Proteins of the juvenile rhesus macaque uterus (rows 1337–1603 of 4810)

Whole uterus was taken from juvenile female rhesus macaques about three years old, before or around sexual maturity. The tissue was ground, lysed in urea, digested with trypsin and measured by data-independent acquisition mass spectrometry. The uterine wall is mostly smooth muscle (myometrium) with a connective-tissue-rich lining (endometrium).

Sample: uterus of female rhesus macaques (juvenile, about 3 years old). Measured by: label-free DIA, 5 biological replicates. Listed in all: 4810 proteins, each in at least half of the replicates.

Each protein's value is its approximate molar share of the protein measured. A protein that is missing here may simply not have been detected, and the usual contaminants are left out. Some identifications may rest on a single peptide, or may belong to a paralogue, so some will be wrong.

Rank,Gene or accession,Description,Abundance (ppm),Seen in
1337,EGK_06146,Triokinase/FMN cyclase,35,5/5
1338,CAMK2D,calcium/calmodulin-dependent protein kinase,34,5/5
1339,PEA15,Astrocytic phosphoprotein PEA-15,34,5/5
1340,CSE1L,Exportin-2,34,5/5
1341,LZTS1,Leucine zipper tumor suppressor 1,34,4/5
1342,SNX2,Sorting nexin-2,34,5/5
1343,HPRT1,Hypoxanthine phosphoribosyltransferase,34,5/5
1344,SLC25A3,Solute carrier family 25 member 3,34,5/5
1345,G7NSK0,,34,5/5
1346,F6SEH5,,34,5/5
1347,NDRG1,N-myc downstream regulated 1,34,5/5
1348,A0A1D5QTK4,,34,5/5
1349,SART3,"Spliceosome associated factor 3, U4/U6 recycling protein",34,5/5
1350,ADD1,Alpha-adducin,34,5/5
1351,RAB3D,Ras-related protein Rab-3,34,4/5
1352,AGO1,Protein argonaute-1,34,5/5
1353,HEBP1,Heme-binding protein 1,34,5/5
1354,NDUFA13,NADH dehydrogenase [ubiquinone] 1 alpha subcomplex subunit 13,34,5/5
1355,EGK_20384,Peptidyl-prolyl cis-trans isomerase D,34,5/5
1356,TFAM,"Transcription factor A, mitochondrial",34,5/5
1357,SURF4,Surfeit locus protein 4,34,5/5
1358,PDAP1,PDGFA associated protein 1,34,5/5
1359,DUSP3,Dual specificity protein phosphatase,34,5/5
1360,EGK_13417,Sorting nexin-8,34,4/5
1361,A0A1D5QKU8,,34,5/5
1362,EGK_19091,Carbonic anhydrase,34,5/5
1363,SRSF6,Serine and arginine rich splicing factor 6,34,5/5
1364,PFKM,ATP-dependent 6-phosphofructokinase,34,5/5
1365,A0A1D5QSP7,,34,5/5
1366,ACOT7,palmitoyl-CoA hydrolase,34,5/5
1367,ACTR1B,Actin related protein 1B,34,5/5
1368,LPP,LIM domain containing preferred translocation partner in lipoma,33,5/5
1369,TMT1A,Thiol methyltransferase 1A,33,5/5
1370,IMPDH2,Inosine-5'-monophosphate dehydrogenase,33,5/5
1371,THRAP3,Thyroid hormone receptor associated protein 3,33,5/5
1372,F7FM98,,33,4/5
1373,PSMD14,26S proteasome non-ATPase regulatory subunit 14,33,5/5
1374,SAFB,Scaffold attachment factor B,33,4/5
1375,BCLAF1,BCL2 associated transcription factor 1,33,5/5
1376,A0A1D5R8D1,,33,5/5
1377,SH3GLB2,Endophilin-B2,33,5/5
1378,DOCK10,Dedicator of cytokinesis 10,33,5/5
1379,A0A1D5RG16,,33,5/5
1380,PALM2-AKAP2,PALM2-AKAP2 protein isoform 2,33,5/5
1381,PSMC2,26S proteasome regulatory subunit 7,33,5/5
1382,ARL8B,ADP-ribosylation factor-like protein 8B,33,5/5
1383,ATP6V1B2,Vacuolar proton pump subunit B,33,5/5
1384,LMAN1,"Lectin, mannose binding 1",33,5/5
1385,PHIP,PH-interacting protein,32,5/5
1386,CAST,Calpastatin,32,5/5
1387,PSMB9,Proteasome subunit beta,32,5/5
1388,LBR,Delta(14)-sterol reductase LBR,32,5/5
1389,DCTN3,Dynactin subunit 3,32,5/5
1390,F6TLR3,,32,5/5
1391,EPM2AIP1,EPM2A interacting protein 1,32,5/5
1392,EGK_13188,Protein KNP-I,32,5/5
1393,ITIH4,Inter-alpha-trypsin inhibitor heavy chain 4,32,5/5
1394,NDUFAF4,NADH dehydrogenase [ubiquinone] 1 alpha subcomplex assembly factor 4,32,5/5
1395,RCC2,Protein RCC2,32,5/5
1396,TIMM13,Mitochondrial import inner membrane translocase subunit,32,5/5
1397,NDUFA9,"NADH dehydrogenase [ubiquinone] 1 alpha subcomplex subunit 9, mitochondrial",32,5/5
1398,MAT2A,S-adenosylmethionine synthase,32,5/5
1399,SAP18,Histone deacetylase complex subunit SAP18,32,5/5
1400,RHOG,Rho-related GTP-binding protein RhoG,32,5/5
1401,AP2M1,AP-2 complex subunit mu,32,5/5
1402,TRIOBP,TRIO and F-actin binding protein,32,5/5
1403,EGK_02840,Ig-like domain-containing protein,32,5/5
1404,DNM1L,Dynamin-1-like protein,32,5/5
1405,F6TM49,,31,5/5
1406,ACTN2,F-actin cross-linking protein,31,5/5
1407,NUP93,Nuclear pore complex protein Nup93,31,5/5
1408,PRPF19,Pre-mRNA-processing factor 19,31,5/5
1409,RPL4,Large ribosomal subunit protein uL4,31,5/5
1410,EGK_08854,C-type mannose receptor 2,31,5/5
1411,RTN4,Reticulon,31,5/5
1412,H9FN79,,31,5/5
1413,A0A1D5QX89,,31,5/5
1414,PLIN3,Perilipin,31,5/5
1415,EGK_09570,Rho-associated protein kinase 1,31,5/5
1416,SYNRG,Synergin gamma,31,5/5
1417,SKP1,Serine/threonine-protein phosphatase,31,5/5
1418,A0A1D5RF14,,31,4/5
1419,EGK_10578,"Delta(3,5)-Delta(2,4)-dienoyl-CoA isomerase, mitochondrial",31,5/5
1420,A0A1D5QED4,,31,5/5
1421,LUC7L2,RNA-binding protein Luc7-like,31,5/5
1422,PSMD11,26S proteasome non-ATPase regulatory subunit 11,31,5/5
1423,A0A1D5QMF5,,31,3/5
1424,CYC1,"Cytochrome c1, heme protein, mitochondrial",31,5/5
1425,EGK_21202,glutathione transferase,31,5/5
1426,FAM98B,Family with sequence similarity 98 member B,31,5/5
1427,EGK_04008,CCHC-type domain-containing protein,31,5/5
1428,XPNPEP2,Xaa-Pro aminopeptidase 2,31,5/5
1429,C8B,Complement component C8 beta chain,31,5/5
1430,C1QC,Complement C1q C chain,31,5/5
1431,SRSF9,Serine/arginine-rich splicing factor 9,31,5/5
1432,F7BA07,,31,5/5
1433,PPIL1,Peptidyl-prolyl cis-trans isomerase,31,4/5
1434,SORD,Sorbitol dehydrogenase,31,5/5
1435,EGK_12361,NADH dehydrogenase [ubiquinone] 1 beta subcomplex subunit 10,31,5/5
1436,ENPP1,Ectonucleotide pyrophosphatase/phosphodiesterase family member 1,31,5/5
1437,ALDH1B1,aldehyde dehydrogenase (NAD(+)),31,5/5
1438,A0A1D5RF77,,31,5/5
1439,GET3,"Guided entry of tail-anchored proteins factor 3, ATPase",31,5/5
1440,A0A1D5R2G8,,31,5/5
1441,CAV2,Caveolin,31,4/5
1442,LRRC59,Leucine-rich repeat-containing protein 59,31,5/5
1443,ARL8A,ADP-ribosylation factor-like protein 8A,31,5/5
1444,DNAJB1,DnaJ heat shock protein family (Hsp40) member B1,30,5/5
1445,SIN3B,Paired amphipathic helix protein Sin3b,30,3/5
1446,CRKL,Crk-like protein,30,5/5
1447,FNBP1L,Protein Dr1,30,5/5
1448,A0A1D5QEX4,,30,5/5
1449,MAT2B,Methionine adenosyltransferase 2 subunit beta,30,5/5
1450,SRPX,Sushi repeat containing protein X-linked,30,5/5
1451,A0A1D5Q0S1,,30,5/5
1452,CLNS1A,Methylosome subunit pICln,30,5/5
1453,A0A1D5QGA4,,30,5/5
1454,EGK_21465,Large ribosomal subunit protein eL33,30,5/5
1455,EFHD2,EF-hand domain family member D2,30,5/5
1456,ACOT13,Acyl-coenzyme A thioesterase 13,30,5/5
1457,PACSIN3,Protein kinase C and casein kinase substrate in neurons 3,30,5/5
1458,PYGM,"Alpha-1,4 glucan phosphorylase",30,5/5
1459,ADD3,Gamma-adducin isoform b,30,5/5
1460,ACAT2,Acetyl-CoA acetyltransferase 2,30,5/5
1461,AIP,peptidylprolyl isomerase,30,5/5
1462,SCRN1,Secernin-1 isoform a,30,5/5
1463,DLAT,Dihydrolipoamide acetyltransferase component of pyruvate dehydrogenase complex,30,5/5
1464,SEC23A,Protein transport protein SEC23,30,5/5
1465,CTNNB1,Catenin beta-1,30,5/5
1466,A0A0H4LVA9,Immunglobulin light chain variable region,30,5/5
1467,EPB41L3,Erythrocyte membrane protein band 4.1 like 3,30,5/5
1468,PPP3CA,Serine/threonine-protein phosphatase,30,5/5
1469,JAK2,Tyrosine-protein kinase,30,5/5
1470,PITPNA,Phosphatidylinositol transfer protein alpha isoform,30,5/5
1471,TIAL1,Nucleolysin TIAR,30,5/5
1472,LYZF1,Lysozyme C,29,5/5
1473,CMAS,N-acylneuraminate cytidylyltransferase,29,5/5
1474,EGK_18954,Transcription elongation factor,29,5/5
1475,SMC3,Structural maintenance of chromosomes protein,29,4/5
1476,SUPT16H,FACT complex subunit,29,5/5
1477,ENAH,Protein enabled homolog,29,5/5
1478,F6QU58,,29,4/5
1479,F7DYN9,,29,5/5
1480,A0A1D5QQ74,,29,5/5
1481,IDH3G,"Isocitrate dehydrogenase [NAD] subunit, mitochondrial",29,5/5
1482,MYL2,Myosin light chain 2,29,3/5
1483,PRAF2,PRA1 family protein,29,5/5
1484,UFD1,Ubiquitin recognition factor in ER associated degradation 1,29,5/5
1485,PUF60,Poly(U)-binding-splicing factor PUF60,29,5/5
1486,CD200,OX-2 membrane glycoprotein,29,5/5
1487,CFDP1,Craniofacial development protein 1,29,5/5
1488,A0A1D5QG24,,29,5/5
1489,A0A0H4LFN4,Immunglobulin light chain variable region,29,5/5
1490,TXNDC9,Thioredoxin domain-containing protein 9,29,3/5
1491,SNX18,Sorting nexin 18,29,5/5
1492,A0A1D5RKV9,,29,5/5
1493,SMARCA2,"SWI/SNF related, matrix associated, actin dependent regulator of chromatin, subfamily a, member 2",29,5/5
1494,RALBP1,RalA-binding protein 1,29,4/5
1495,EGK_09508,Tubulin beta chain,29,5/5
1496,PSMF1,Proteasome inhibitor PI31 subunit,29,5/5
1497,EIF3A,Eukaryotic translation initiation factor 3 subunit A,29,5/5
1498,VPS24,Charged multivesicular body protein 3 isoform 1,29,5/5
1499,PSMD2,26S proteasome non-ATPase regulatory subunit 2,29,5/5
1500,ADSS2,Adenylosuccinate synthetase isozyme 2,29,5/5
1501,NIBAN1,Niban apoptosis regulator 1,29,5/5
1502,ATP8,ATP synthase complex subunit 8,29,5/5
1503,HARS1,"Histidine--tRNA ligase, cytoplasmic",29,5/5
1504,EGK_21326,Ig-like domain-containing protein,28,5/5
1505,AHNAK2,Protein AHNAK2,28,5/5
1506,SCLY,Selenocysteine lyase,28,5/5
1507,RERG,Ras-related and estrogen-regulated growth inhibitor,28,5/5
1508,A0A1D5QXN2,,28,5/5
1509,EGK_10308,procollagen galactosyltransferase,28,5/5
1510,NUDT4,diphosphoinositol-polyphosphate diphosphatase,28,5/5
1511,A0A1D5QKA9,,28,5/5
1512,MGST3,"Glutathione S-transferase 3, mitochondrial",28,5/5
1513,LXN,Latexin,28,5/5
1514,NAPA,Alpha-soluble NSF attachment protein,28,5/5
1515,UBE2Z,Ubiquitin-conjugating enzyme E2 Z,28,4/5
1516,MTAP,S-methyl-5'-thioadenosine phosphorylase,28,5/5
1517,USP7,Ubiquitin carboxyl-terminal hydrolase 7,28,5/5
1518,MAPRE3,Microtubule-associated protein RP/EB family member 3,28,5/5
1519,LRPPRC,"Leucine-rich PPR motif-containing protein, mitochondrial",28,5/5
1520,SQOR,"Sulfide:quinone oxidoreductase, mitochondrial",28,5/5
1521,PAK2,non-specific serine/threonine protein kinase,28,5/5
1522,RAD21,RAD21 cohesin complex component,28,4/5
1523,HSPB7,Heat shock protein beta-7,28,5/5
1524,EGK_17166,Clathrin light chain,28,5/5
1525,MRI1,Methylthioribose-1-phosphate isomerase,28,5/5
1526,ABI2,Abl interactor 2,28,5/5
1527,EIF3I,Eukaryotic translation initiation factor 3 subunit I,28,5/5
1528,PFN2,Profilin,28,5/5
1529,A0A1D5RJI4,,28,5/5
1530,LUC7L,LUC7 like,28,5/5
1531,A0A1D5QYW6,,28,5/5
1532,F6YRS3,Ku domain-containing protein,28,5/5
1533,SARS1,"Serine--tRNA ligase, cytoplasmic",28,5/5
1534,CHMP4A,Transmembrane 9 superfamily member,28,5/5
1535,MACROD1,MACRO domain-containing protein 1,28,5/5
1536,PRPF8,Pre-mRNA-processing-splicing factor 8,28,5/5
1537,CCAR2,Cell cycle and apoptosis regulator 2,28,5/5
1538,DCUN1D5,DCN1-like protein,28,4/5
1539,NUDT21,Cleavage and polyadenylation specificity factor subunit 5,28,5/5
1540,LOC719242,Large ribosomal subunit protein eL20,28,5/5
1541,TMOD3,Tropomodulin-3,28,5/5
1542,CPA3,Carboxypeptidase A3,27,5/5
1543,A0A0H4LDU5,Immunglobulin light chain variable region,27,4/5
1544,H9H4U1,Ig-like domain-containing protein,27,5/5
1545,A0A1D5R7B1,,27,5/5
1546,MTMR6,Myotubularin related protein 6,27,4/5
1547,MPZ,Myelin protein P0,27,5/5
1548,F7HPF0,,27,5/5
1549,OSGEP,N(6)-L-threonylcarbamoyladenine synthase,27,5/5
1550,ITIH1,Inter-alpha-trypsin inhibitor heavy chain H1,27,5/5
1551,LOC106992427,RNA-binding protein 14,27,5/5
1552,SCCPDH,Saccharopine dehydrogenase-like oxidoreductase,27,5/5
1553,SMC1A,Structural maintenance of chromosomes protein,27,4/5
1554,FKBP4,peptidylprolyl isomerase,27,5/5
1555,SEPHS1,"Selenide, water dikinase 1",27,5/5
1556,AP2A2,AP-2 complex subunit alpha,27,5/5
1557,SF3A1,Splicing factor 3A subunit 1,27,5/5
1558,FABP3,Fatty acid binding protein 3,27,5/5
1559,PRTFDC1,Hypoxanthine phosphoribosyltransferase,27,5/5
1560,PPP2R2A,Serine/threonine-protein phosphatase 2A 55 kDa regulatory subunit B,27,5/5
1561,PPP1R14A,Protein phosphatase 1 regulatory subunit 14,27,5/5
1562,PODN,Podocan,27,5/5
1563,F7C7H6,,27,5/5
1564,EGK_16010,Complement factor I,27,5/5
1565,F7EJW4,NADH dehydrogenase [ubiquinone] iron-sulfur protein 5,27,5/5
1566,PRMT5,Protein arginine N-methyltransferase 5,27,5/5
1567,VARS1,Valine--tRNA ligase,26,5/5
1568,MCTS1,Malignant T-cell-amplified sequence,26,5/5
1569,THEM4,Acyl-coenzyme A thioesterase THEM4,26,5/5
1570,LSM6,U6 snRNA-associated Sm-like protein LSm6,26,5/5
1571,F6QL03,,26,5/5
1572,EGK_18912,DNA-dependent protein kinase catalytic subunit,26,4/5
1573,EGK_18389,Acylphosphatase,26,5/5
1574,DHODH,Haptoglobin,26,3/5
1575,H9Z620,,26,4/5
1576,SNX5,Sorting nexin,26,5/5
1577,CTBP2,C-terminal-binding protein 2,26,5/5
1578,A0A1D5QKS3,,26,5/5
1579,UTRN,Utrophin,26,5/5
1580,F7HHF9,26S proteasome regulatory subunit 4,26,5/5
1581,CD36,Platelet glycoprotein 4,26,5/5
1582,SNRPA1,Small nuclear ribonucleoprotein polypeptide A',26,5/5
1583,UFC1,Ubiquitin-fold modifier-conjugating enzyme 1,26,5/5
1584,EGK_02217,Laminin subunit alpha-5,26,5/5
1585,PRKAR2B,Protein kinase cAMP-dependent type II regulatory subunit beta,26,5/5
1586,CEPT1,Choline/ethanolaminephosphotransferase 1,26,4/5
1587,EGK_16310,Tubulin beta chain,26,5/5
1588,A0A1D5R8E2,,26,5/5
1589,LOC717946,U8 snoRNA-decapping enzyme,26,5/5
1590,OXSR1,Serine/threonine-protein kinase OSR1,26,5/5
1591,EIF3F,Eukaryotic translation initiation factor 3 subunit F,26,5/5
1592,ACIN1,Apoptotic chromatin condensation inducer in the nucleus,26,5/5
1593,STX7,Syntaxin-7,26,5/5
1594,PITPNB,Phosphatidylinositol transfer protein beta isoform,26,5/5
1595,CMPK1,UMP-CMP kinase,26,5/5
1596,Mamu-A1,A1 protein,26,5/5
1597,HDLBP,Vigilin,26,5/5
1598,A0A1D5QTJ7,,26,5/5
1599,A0A1D5RDY2,,26,5/5
1600,TSC22D1,TSC22 domain family protein 1,26,4/5
1601,UBFD1,Ubiquitin domain-containing protein UBFD1,26,5/5
1602,KRT18,Keratin 18,26,5/5
1603,DYNC1LI2,Dynein light intermediate chain,26,5/5